Sus scrofa AFMID – Kynurenine formamidase [A0A287A0R5]

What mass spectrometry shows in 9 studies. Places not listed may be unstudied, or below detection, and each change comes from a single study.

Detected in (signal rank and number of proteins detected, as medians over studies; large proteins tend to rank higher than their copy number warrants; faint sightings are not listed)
liver — no. 1000 of 3700 (2 studies, 900 to 1200)
stomach pylorus — no. 1600 of 3000 (1 study)
lung — no. 2300 of 6100 (1 study)
lung — no. 2100 of 4600 (1 study)
ileum — no. 1900 of 3300 (1 study)
pituitary gland — no. 2800 of 6400 (1 study)
duodenum — no. 2300 of 3500 (1 study)
proximal colon — no. 2300 of 3500 (1 study)
pancreatic ductal organoids — no. 3800 of 8300 (1 study)
pancreas — no. 3700 of 6500 (2 studies, 3500 to 3800)